== Caenorhabditis elegans ZC412.3, Uncharacterized protein ZC412.3 [Q23307] ==

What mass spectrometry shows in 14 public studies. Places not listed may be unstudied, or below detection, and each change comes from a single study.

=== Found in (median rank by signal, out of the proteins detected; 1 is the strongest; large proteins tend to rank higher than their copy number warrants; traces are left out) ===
• dauer larva [#430 of 3100 (1 study)]
• young adult [#1400 of 4900 (1 study)]
• whole animal [#1600 of 4700 (2 studies, 1300 to 2000)]
• adult worm [#1000 of 1900 (1 study)]
• whole body [#1400 of 3500 (4 studies, 610 to 2900)]
• larva [#1400 of 3300 (1 study)]
• whole organism [#1600 of 3500 (4 studies, 300 to 1900)]

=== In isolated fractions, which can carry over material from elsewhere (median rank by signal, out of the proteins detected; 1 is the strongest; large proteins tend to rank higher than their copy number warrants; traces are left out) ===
• whole-animal lysate, soluble fraction [#630 of 4000 (1 study)]

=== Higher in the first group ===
• adult day 10 vs adult day 1 — single whole adult Caenorhabditis elegans worms — 5.3-fold (n=10)
• adult day 5 vs adult day 1 — single whole adult Caenorhabditis elegans worms — 6.8-fold (n=11)

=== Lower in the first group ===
• mobility class C vs mobility class A — single whole aged Caenorhabditis elegans worms — 2-fold (n=10)
• mobility class C vs mobility class B — single whole aged Caenorhabditis elegans worms — 2.1-fold (n=10)
• L3 larvae (exiting dauer) vs dauer larvae — whole daf-2(e1370) mutant Caenorhabditis elegans larvae — 10-fold (n=3)